Arabidopsis thaliana Diacylglycerol kinase 7 (DGK7)

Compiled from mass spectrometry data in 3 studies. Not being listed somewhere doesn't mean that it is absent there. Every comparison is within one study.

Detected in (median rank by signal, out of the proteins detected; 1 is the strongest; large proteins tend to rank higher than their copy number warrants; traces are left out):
seedling — no. 3400 of 5800 (1 study)

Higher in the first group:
imbibed (48 h) vs freshly harvested seeds, polysomal fraction [seeds of Arabidopsis thaliana accession Col-0]: 6.6-fold (n=3)

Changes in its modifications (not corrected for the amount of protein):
K187 ubiquitination (K-ε-GG) (F4JQ95): dexamethasone (10 µM, 6 h, VND7 induction) vs mock, in VND7-VP16-GR line [10-day-old Arabidopsis thaliana seedlings]: 2.6-fold lower (n=4)